# Cell-surface glycoproteins of human PANC-1 pancreatic cancer cells (rows 1–290 of 1450)

PANC-1 pancreatic cancer cells were metabolically labeled with Ac4ManNAz, an azido sugar that ends up in cell-surface sialic acids. The labeled glycoproteins were tagged with alkyne-biotin by click chemistry, enriched on streptavidin and identified by mass spectrometry.

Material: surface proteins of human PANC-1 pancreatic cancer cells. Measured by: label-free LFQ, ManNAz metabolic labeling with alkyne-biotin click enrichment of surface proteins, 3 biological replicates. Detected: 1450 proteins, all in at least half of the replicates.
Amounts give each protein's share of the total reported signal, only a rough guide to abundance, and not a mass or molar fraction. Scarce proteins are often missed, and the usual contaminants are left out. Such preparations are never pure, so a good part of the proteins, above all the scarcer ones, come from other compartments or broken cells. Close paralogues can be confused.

- CD44, CD44 antigen — 96000 ppm
- ITGB1, Integrin beta-1 — 51000 ppm
- ANPEP, Aminopeptidase N — 51000 ppm
- SLC3A2, Amino acid transporter heavy chain SLC3A2 — 50000 ppm
- MCAM, Cell surface glycoprotein MUC18 — 29000 ppm
- ITGA2, Integrin alpha-2 — 28000 ppm
- TFRC, Transferrin receptor protein 1 — 27000 ppm
- PODXL, Podocalyxin — 26000 ppm
- EGFR, Epidermal growth factor receptor — 24000 ppm
- BSG, Basigin — 23000 ppm
- ICAM1, Intercellular adhesion molecule 1 — 21000 ppm
- ITGA5, Integrin alpha-5 — 14000 ppm
- ATP1A1, Sodium/potassium-transporting ATPase subunit alpha-1 — 13000 ppm
- CSPG4, Chondroitin sulfate proteoglycan 4 — 13000 ppm
- ITGAV, Integrin alpha-V — 13000 ppm
- SLC7A5, Large neutral amino acids transporter small subunit 1 — 12000 ppm
- L1CAM, Neural cell adhesion molecule L1 — 12000 ppm
- TPBG, Trophoblast glycoprotein — 12000 ppm
- CD109, CD109 antigen — 11000 ppm
- ITGB4, Integrin beta-4 — 11000 ppm
- SLC4A7, Anion exchange protein — 11000 ppm
- ITGA3, Integrin alpha-3 — 10000 ppm
- DAG1, Dystroglycan 1 — 9400 ppm
- RPS27A/UBC, Ubiquitin-ribosomal protein eS31 fusion protein — 7700 ppm
- IGF1R, Insulin-like growth factor 1 receptor — 7100 ppm
- CDCP1, CUB domain-containing protein 1 — 7000 ppm
- ITGA6, Integrin alpha-6 — 6700 ppm
- ITGA1, Integrin alpha-1 — 6600 ppm
- HLA-A, HLA class I histocompatibility antigen, A alpha chain — 6600 ppm
- TUBA1A/TUBA3D/TUBA3C, Tubulin alpha-1A chain — 6600 ppm
- PTPRJ, Receptor-type tyrosine-protein phosphatase eta — 6600 ppm
- SLC25A6, ADP/ATP translocase 3 — 6500 ppm
- EPHA2, Ephrin type-A receptor 2 — 6200 ppm
- ATP1B1, Sodium/potassium-transporting ATPase subunit beta-1 — 5800 ppm
- ABCC1, Multidrug resistance-associated protein 1 — 5400 ppm
- TUBB4B, Tubulin beta-4B chain — 5300 ppm
- ADGRE5, Adhesion G protein-coupled receptor E5 — 4600 ppm
- CD55, Complement decay-accelerating factor — 4600 ppm
- GCN1, Stalled ribosome sensor GCN1 — 4500 ppm
- ITGB5, Integrin beta-5 — 4300 ppm
- PVR, Poliovirus receptor — 4100 ppm
- CD70, CD70 antigen — 4000 ppm
- ATP1B3, Sodium/potassium-transporting ATPase subunit beta-3 — 4000 ppm
- SLC30A1, Proton-coupled zinc antiporter SLC30A1 — 3800 ppm
- ACTG1, Actin, cytoplasmic 2 — 3700 ppm
- SLC38A2, Sodium-coupled neutral amino acid symporter 2 — 3700 ppm
- ECE1, Endothelin-converting enzyme 1 — 3600 ppm
- PTGFRN, Prostaglandin F2 receptor negative regulator — 3500 ppm
- SLC25A3, Solute carrier family 25 member 3 — 3500 ppm
- PLXNB2, Plexin-B2 — 3100 ppm
- KRT8, Keratin, type II cytoskeletal 8 — 3000 ppm
- LDLR, Low-density lipoprotein receptor — 3000 ppm
- INSR, Insulin receptor — 2900 ppm
- RPL29, Large ribosomal subunit protein eL29 — 2800 ppm
- SLC16A3, Monocarboxylate transporter 4 — 2800 ppm
- PTPRF, Receptor-type tyrosine-protein phosphatase F — 2800 ppm
- SEMA4B, Semaphorin-4B — 2800 ppm
- PRKDC, DNA-dependent protein kinase catalytic subunit — 2700 ppm
- PC, Pyruvate carboxylase, mitochondrial — 2700 ppm
- CD276, CD276 antigen — 2700 ppm
- PTPRA, Receptor-type tyrosine-protein phosphatase alpha — 2500 ppm
- PLXNA1, Plexin-A1 — 2400 ppm
- RPL6, Large ribosomal subunit protein eL6 — 2200 ppm
- RPL4, Large ribosomal subunit protein uL4 — 2100 ppm
- RPL7A, Large ribosomal subunit protein eL8 — 2100 ppm
- RPL14, Large ribosomal subunit protein eL14 — 2100 ppm
- IGSF3, Immunoglobulin superfamily member 3 — 1900 ppm
- SLC29A1, Equilibrative nucleoside transporter 1 — 1800 ppm
- HSP90AB1, Heat shock protein HSP 90-beta — 1800 ppm
- SLC2A3/SLC2A14, Solute carrier family 2, facilitated glucose transporter member 3 — 1800 ppm
- STEAP4, Metalloreductase STEAP4 — 1800 ppm
- DCBLD2, Discoidin, CUB and LCCL domain-containing protein 2 — 1800 ppm
- DSG2, Desmoglein-2 — 1700 ppm
- PROCR, Endothelial protein C receptor — 1700 ppm
- LYPD3, Ly6/PLAUR domain-containing protein 3 — 1700 ppm
- MET, Hepatocyte growth factor receptor — 1700 ppm
- CAND1, Cullin-associated NEDD8-dissociated protein 1 — 1700 ppm
- NPTN, Neuroplastin — 1600 ppm
- XPO1, Exportin-1 — 1500 ppm
- IPO7, Importin-7 — 1500 ppm
- ENG, Endoglin — 1500 ppm
- SLC25A5, ADP/ATP translocase 2 — 1500 ppm
- TMEM132A, Transmembrane protein 132A — 1500 ppm
- SLC25A24, Mitochondrial adenyl nucleotide antiporter SLC25A24 — 1400 ppm
- CD99, CD99 antigen — 1400 ppm
- RPL23A, Large ribosomal subunit protein uL23 — 1400 ppm
- AXL, Tyrosine-protein kinase receptor UFO — 1400 ppm
- NCSTN, Nicastrin — 1400 ppm
- VASN, Vasorin — 1400 ppm
- PODXL2, Podocalyxin-like protein 2 — 1300 ppm
- PLXND1, Plexin-D1 — 1300 ppm
- ANTXR1, Anthrax toxin receptor 1 — 1300 ppm
- ROR2, Tyrosine-protein kinase transmembrane receptor ROR2 — 1300 ppm
- CEMIP2, Cell surface hyaluronidase CEMIP2 — 1300 ppm
- MCCC1, Methylcrotonoyl-CoA carboxylase subunit alpha, mitochondrial — 1200 ppm
- SYT1, Synaptotagmin-1 — 1200 ppm
- SQOR, Sulfide:quinone oxidoreductase, mitochondrial — 1200 ppm
- MMP15, Matrix metalloproteinase-15 — 1200 ppm
- MYPN, Myopalladin — 1200 ppm
- ROBO1, Roundabout homolog 1 — 1100 ppm
- SERPINE1, Plasminogen activator inhibitor 1 — 1100 ppm
- ALCAM, CD166 antigen — 1100 ppm
- SLC2A1, Solute carrier family 2, facilitated glucose transporter member 1 — 1100 ppm
- ACSL3, Fatty acid CoA ligase Acsl3 — 1100 ppm
- SUSD5, Sushi domain-containing protein 5 — 1100 ppm
- NT5E, 5'-nucleotidase — 1100 ppm
- TUFM, Elongation factor Tu, mitochondrial — 1000 ppm
- LRP1, Prolow-density lipoprotein receptor-related protein 1 — 1000 ppm
- EPHB2, Ephrin type-B receptor 2 — 1000 ppm
- SLC43A3, Equilibrative nucleobase transporter 1 — 1000 ppm
- SLC1A5, Neutral amino acid transporter B(0) — 1000 ppm
- RPS16, Small ribosomal subunit protein uS9 — 1000 ppm
- TUBB, Tubulin beta chain — 1000 ppm
- RPS18, Small ribosomal subunit protein uS13 — 990 ppm
- LRP8, Low-density lipoprotein receptor-related protein 8 — 980 ppm
- JUP, Junction plakoglobin — 970 ppm
- FAM234A, Protein FAM234A — 960 ppm
- SDC1, Syndecan-1 — 930 ppm
- IGSF8, Immunoglobulin superfamily member 8 — 930 ppm
- PCDH7, Protocadherin-7 — 930 ppm
- TECR, Very-long-chain enoyl-CoA reductase — 920 ppm
- CD46, Membrane cofactor protein — 890 ppm
- CSE1L, Exportin-2 — 890 ppm
- PTK7, Inactive tyrosine-protein kinase 7 — 890 ppm
- KPNB1, Importin subunit beta-1 — 870 ppm
- PTPRK, Receptor-type tyrosine-protein phosphatase kappa — 850 ppm
- SLC5A6, Sodium-dependent multivitamin transporter — 830 ppm
- HLA-B, HLA class I histocompatibility antigen, B alpha chain — 830 ppm
- MPZL1, Myelin protein zero-like protein 1 — 820 ppm
- FAS, Tumor necrosis factor receptor superfamily member 6 — 800 ppm
- LNPEP, Leucyl-cystinyl aminopeptidase — 800 ppm
- PRDX1, Peroxiredoxin-1 — 800 ppm
- NPR1, Atrial natriuretic peptide receptor 1 — 790 ppm
- PLXNA2, Plexin-A2 — 790 ppm
- NRP1, Neuropilin-1 — 780 ppm
- ANO6, Anoctamin-6 — 780 ppm
- OSMR, Oncostatin-M-specific receptor subunit beta — 780 ppm
- SLC31A1, High affinity copper uptake protein 1 — 780 ppm
- ENPP1, Ectonucleotide pyrophosphatase/phosphodiesterase family member 1 — 780 ppm
- RPS8, Small ribosomal subunit protein eS8 — 780 ppm
- SLC16A1, Monocarboxylate transporter 1 — 770 ppm
- SLC12A7, Solute carrier family 12 member 7 — 770 ppm
- MRC2, C-type mannose receptor 2 — 730 ppm
- IPO5, Importin-5 — 720 ppm
- FAU, Ubiquitin-like FUBI-ribosomal protein eS30 fusion protein — 720 ppm
- SLC26A2, Sulfate transporter — 710 ppm
- HLA-C, HLA class I histocompatibility antigen, C alpha chain — 700 ppm
- ATP2A2, Sarcoplasmic/endoplasmic reticulum calcium ATPase 2 — 690 ppm
- RPL32, Large ribosomal subunit protein eL32 — 690 ppm
- PCMT1, Protein-L-isoaspartate(D-aspartate) O-methyltransferase — 690 ppm
- SLC20A1, Sodium-dependent phosphate transporter 1 — 690 ppm
- CPS1, Carbamoyl-phosphate synthase [ammonia], mitochondrial — 680 ppm
- MERTK, Tyrosine-protein kinase Mer — 670 ppm
- TSPAN4, Tetraspanin-4 — 660 ppm
- CD151, CD151 antigen — 660 ppm
- F11R, Junctional adhesion molecule A — 650 ppm
- BTN2A1, Butyrophilin subfamily 2 member A1 — 640 ppm
- MST1R, Macrophage-stimulating protein receptor — 640 ppm
- UQCRC2, Cytochrome b-c1 complex subunit 2, mitochondrial — 640 ppm
- SLC38A1, Sodium-coupled neutral amino acid symporter 1 — 640 ppm
- CADM1, Cell adhesion molecule 1 — 640 ppm
- GAPDH, Glyceraldehyde-3-phosphate dehydrogenase — 630 ppm
- HSD17B12, Very-long-chain 3-oxoacyl-CoA reductase — 630 ppm
- CCT3, T-complex protein 1 subunit gamma — 630 ppm
- RPS5, Small ribosomal subunit protein uS7 — 630 ppm
- NECTIN2, Nectin-2 — 630 ppm
- ANXA2/ANXA2P2, Annexin A2 — 630 ppm
- PPIA, Peptidyl-prolyl cis-trans isomerase A — 620 ppm
- ATP5F1A, ATP synthase F(1) complex subunit alpha, mitochondrial — 620 ppm
- OLR1, Oxidized low-density lipoprotein receptor 1 — 620 ppm
- SLC4A2, Anion exchange protein 2 — 610 ppm
- SCARB1, Scavenger receptor class B member 1 — 600 ppm
- EPHB4, Ephrin type-B receptor 4 — 600 ppm
- LGALS1, Galectin-1 — 590 ppm
- ENO1, Alpha-enolase — 590 ppm
- H1-10, Histone H1.10 — 590 ppm
- RPS24, Small ribosomal subunit protein eS24 — 580 ppm
- RPL35, Large ribosomal subunit protein uL29 — 570 ppm
- KRT18, Keratin, type I cytoskeletal 18 — 560 ppm
- ACAT1, Acetyl-CoA acetyltransferase, mitochondrial — 550 ppm
- CXADR, Coxsackievirus and adenovirus receptor — 550 ppm
- CD99L2, CD99 antigen-like protein 2 — 550 ppm
- SMAGP, Small cell adhesion glycoprotein — 540 ppm
- TNFRSF10B, Tumor necrosis factor receptor superfamily member 10B — 540 ppm
- APP, Amyloid-beta precursor protein — 540 ppm
- DDR2, Discoidin domain-containing receptor 2 — 530 ppm
- ERBB2, Receptor tyrosine-protein kinase erbB-2 — 530 ppm
- H1-5, Histone H1.5 — 520 ppm
- TGOLN2, Trans-Golgi network integral membrane protein 2 — 520 ppm
- VDAC2, Non-selective voltage-gated ion channel VDAC2 — 520 ppm
- CPM, Carboxypeptidase M — 510 ppm
- TNPO1, Transportin-1 — 510 ppm
- RPL27A, Large ribosomal subunit protein uL15 — 500 ppm
- CPD, Carboxypeptidase D — 490 ppm
- CCT4, T-complex protein 1 subunit delta — 490 ppm
- MICB, MHC class I polypeptide-related sequence B — 490 ppm
- ROR1, Inactive tyrosine-protein kinase transmembrane receptor ROR1 — 490 ppm
- TGFBR3, Transforming growth factor beta receptor type 3 — 490 ppm
- CFL1, Cofilin-1 — 490 ppm
- DDR1, Epithelial discoidin domain-containing receptor 1 — 480 ppm
- TMEM33, Transmembrane protein 33 — 480 ppm
- RPL21, Large ribosomal subunit protein eL21 — 480 ppm
- CD58, Lymphocyte function-associated antigen 3 — 480 ppm
- ECPAS, Proteasome adapter and scaffold protein ECM29 — 470 ppm
- RPL24, Large ribosomal subunit protein eL24 — 470 ppm
- EFNB1, Ephrin-B1 — 470 ppm
- DCBLD1, Discoidin, CUB and LCCL domain-containing protein 1 — 470 ppm
- TUBA1C, Tubulin alpha-1C chain — 460 ppm
- CNNM4, Metal transporter CNNM4 — 450 ppm
- SLC39A10, Zinc transporter ZIP10 — 440 ppm
- PANX1, Pannexin-1 — 440 ppm
- ADAM10, Disintegrin and metalloproteinase domain-containing protein 10 — 430 ppm
- DYNC1H1, Cytoplasmic dynein 1 heavy chain 1 — 430 ppm
- SDC4, Syndecan-4 — 420 ppm
- BZW1, eIF5-mimic protein 2 — 420 ppm
- SDC2, Syndecan-2 — 410 ppm
- ADAM17, Disintegrin and metalloproteinase domain-containing protein 17 — 410 ppm
- CD47, Leukocyte surface antigen CD47 — 410 ppm
- SLCO4A1, Solute carrier organic anion transporter family member 4A1 — 400 ppm
- FASN, Fatty acid synthase — 390 ppm
- PKM, Pyruvate kinase PKM — 390 ppm
- IGF2R, Cation-independent mannose-6-phosphate receptor — 380 ppm
- RPS23, Small ribosomal subunit protein uS12 — 380 ppm
- SLC6A6, Sodium- and chloride-dependent taurine transporter — 380 ppm
- DIAPH1, Protein diaphanous homolog 1 — 380 ppm
- RPL34, Large ribosomal subunit protein eL34 — 370 ppm
- YWHAQ, 14-3-3 protein theta — 370 ppm
- EEF2, Elongation factor 2 — 370 ppm
- ADAM15, Disintegrin and metalloproteinase domain-containing protein 15 — 370 ppm
- RPL38, Large ribosomal subunit protein eL38 — 370 ppm
- ATP5MF-PTCD1, Pentatricopeptide repeat-containing protein 1, mitochondrial — 370 ppm
- RPS25, Small ribosomal subunit protein eS25 — 360 ppm
- KIRREL1, Kin of IRRE-like protein 1 — 360 ppm
- CXCR4, C-X-C chemokine receptor type 4 — 350 ppm
- JAK1, Tyrosine-protein kinase JAK1 — 350 ppm
- RAVER1, Ribonucleoprotein PTB-binding 1 — 350 ppm
- UBR4, E3 ubiquitin-protein ligase UBR4 — 340 ppm
- NTSR1, Neurotensin receptor type 1 — 340 ppm
- SFXN1, Sideroflexin-1 — 330 ppm
- LMAN2, Vesicular integral-membrane protein VIP36 — 330 ppm
- RPS26/RPS26P11, Small ribosomal subunit protein eS26 — 330 ppm
- PCDH1, Protocadherin-1 — 320 ppm
- DHCR24, Delta(24)-sterol reductase — 320 ppm
- MBOAT7, Membrane-bound acylglycerophosphatidylinositol O-acyltransferase MBOAT7 — 320 ppm
- RACK1, Small ribosomal subunit protein RACK1 — 320 ppm
- TSPAN15, Tetraspanin-15 — 310 ppm
- TMEM87A, Transmembrane protein 87A — 310 ppm
- RPL26, Large ribosomal subunit protein uL24 — 310 ppm
- ABCC4, ATP-binding cassette sub-family C member 4 — 310 ppm
- CD82, CD82 antigen — 310 ppm
- JAM3, Junctional adhesion molecule C — 310 ppm
- RPL15, Large ribosomal subunit protein eL15 — 300 ppm
- TUBA1B, Tubulin alpha-1B chain — 300 ppm
- CDH10, Cadherin-10 — 300 ppm
- CEACAM1, Cell adhesion molecule CEACAM1 — 300 ppm
- FOLR1, Folate receptor alpha — 290 ppm
- RPL19, Large ribosomal subunit protein eL19 — 290 ppm
- CSRP1, Cysteine and glycine-rich protein 1 — 290 ppm
- NCL, Nucleolin — 290 ppm
- GPRC5A, Retinoic acid-induced protein 3 — 290 ppm
- RPS3, Small ribosomal subunit protein uS3 — 290 ppm
- RTN4RL2, Reticulon-4 receptor-like 2 — 290 ppm
- SLC39A6, Zinc transporter ZIP6 — 290 ppm
- CD320, CD320 antigen — 290 ppm
- PTPRM, Receptor-type tyrosine-protein phosphatase mu — 280 ppm
- SERPINH1, Serpin H1 — 280 ppm
- SLC5A3, Sodium/myo-inositol cotransporter — 280 ppm
- RPL28, Large ribosomal subunit protein eL28 — 280 ppm
- CNNM3, Metal transporter CNNM3 — 280 ppm
- GALNT6, Polypeptide N-acetylgalactosaminyltransferase 6 — 280 ppm
- ACSL4, Long-chain-fatty-acid--CoA ligase 4 — 280 ppm
- PLEC, Plectin — 270 ppm
- SLC52A2, Solute carrier family 52, riboflavin transporter, member 2 — 270 ppm
- RPL37, Large ribosomal subunit protein eL37 — 270 ppm, found in 2 of 3
- CELSR1, Cadherin EGF LAG seven-pass G-type receptor 1 — 270 ppm
- MXRA8, Matrix remodeling-associated protein 8 — 270 ppm
- HEG1, Protein HEG homolog 1 — 270 ppm
- ADGRG2, Adhesion G-protein coupled receptor G2 — 260 ppm
- LRP6, Low-density lipoprotein receptor-related protein 6 — 260 ppm
- PCBP2, Poly(rC)-binding protein 2 — 260 ppm
- CDK1, Cyclin-dependent kinase 1 — 260 ppm
- SEMA4D, Semaphorin-4D — 250 ppm
- TUBB3, Tubulin beta-3 chain — 250 ppm
- MTOR, Serine/threonine-protein kinase mTOR — 250 ppm
- ABCC3, ATP-binding cassette sub-family C member 3 — 250 ppm
- LRRC8D, Volume-regulated anion channel subunit LRRC8D — 250 ppm
- RPN1, Dolichyl-diphosphooligosaccharide--protein glycosyltransferase subunit 1 — 250 ppm
- GOLM1, Golgi membrane protein 1 — 250 ppm
- NECTIN3, Nectin-3 — 250 ppm
- CLU, Clusterin — 240 ppm

CD44, integrin beta-1, aminopeptidase N (CD13) and SLC3A2 lead the list. Many integrin alpha chains, EGFR, MCAM, ICAM1 and L1CAM follow. Tubulins are abundant intracellular proteins that commonly carry over in such enrichments. Values are each protein's share of the total signal in the sample, not absolute amounts.